**SAUSA300_pUSA010004, Uncharacterized protein, Staphylococcus aureus**

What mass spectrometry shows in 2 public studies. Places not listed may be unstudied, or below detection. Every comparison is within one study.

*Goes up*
  cells of Staphylococcus aureus USA300 LAC grown in TSB | 6 h vs 3 h of growth | 1.7x (n=4)
  cells of Staphylococcus aureus USA300 LAC grown in TSB | 16 h vs 3 h of growth | 2.3x (n=4)
  secreted proteins from Staphylococcus aureus USA300 LAC cultures grown in TSB | 6 h vs 3 h of growth | 1.6x (n=4)

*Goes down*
  Staphylococcus aureus USA300 LAC wild-type cells grown in TSB | 500 µM 2,2-dipyridyl (6 h) vs untreated | 2.7x (n=3)